## PRPSAP1 – Phosphoribosyl pyrophosphate synthetase associated protein 1, Chlorocebus sabaeus

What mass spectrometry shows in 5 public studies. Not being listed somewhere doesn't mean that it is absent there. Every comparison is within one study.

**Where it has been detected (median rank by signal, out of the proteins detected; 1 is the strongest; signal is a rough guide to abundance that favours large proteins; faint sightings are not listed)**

Vero E6 cells | rank 950 of 5100 (2 studies, 900 to 1000)
COS-7 cells | rank 1500 of 7900 (1 study)
Vero E6 cells (Chlorocebus sabaeus with Severe acute respiratory syndrome coronavirus 2) | rank 1200 of 4300 (4 studies, 900 to 1500)